**AAE16 Probable acyl-activating enzyme 16, chloroplastic in Arabidopsis thaliana [Q9LK39]**

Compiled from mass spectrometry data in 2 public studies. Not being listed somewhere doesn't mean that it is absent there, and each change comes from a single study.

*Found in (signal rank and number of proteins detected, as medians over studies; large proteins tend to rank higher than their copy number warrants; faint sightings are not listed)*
- seed | #4600 of 7800 (1 study)

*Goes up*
- imbibed (48 h) vs after-ripened seeds, monosomal fraction [seeds of Arabidopsis thaliana accession Col-0]: 5-fold (n=3)
- imbibed (48 h) vs freshly harvested seeds, polysomal fraction [seeds of Arabidopsis thaliana accession Col-0]: 12-fold (n=3)

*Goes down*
- Cvi-0 vs Col-0, imbibed seeds, monosomal fraction [seeds of Arabidopsis thaliana accession Cvi-0 vs seeds of Arabidopsis thaliana accession Col-0]: 3.1-fold (n=3)
- Cvi-0 vs Col-0, imbibed seeds, polysomal fraction [seeds of Arabidopsis thaliana accession Cvi-0 vs seeds of Arabidopsis thaliana accession Col-0]: 5.5-fold (n=3)